**PA5186 (Probable iron-containing alcohol dehydrogenase) in Pseudomonas aeruginosa**

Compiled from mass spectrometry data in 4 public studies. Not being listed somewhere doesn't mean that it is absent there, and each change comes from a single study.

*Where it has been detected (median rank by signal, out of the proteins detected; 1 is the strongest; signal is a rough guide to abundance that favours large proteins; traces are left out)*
cultured cells [rank 2400 of 3900 (3 studies, 2200 to 2700)]

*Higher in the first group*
Pseudomonas aeruginosa cultured in LB medium to early stationary phase; oxaborole-resistant mutant 5 vs wild type: 1.7× (n=4)
Pseudomonas aeruginosa cultured in LB medium to early stationary phase; oxaborole-resistant mutant 7 vs wild type: 1.7× (n=4)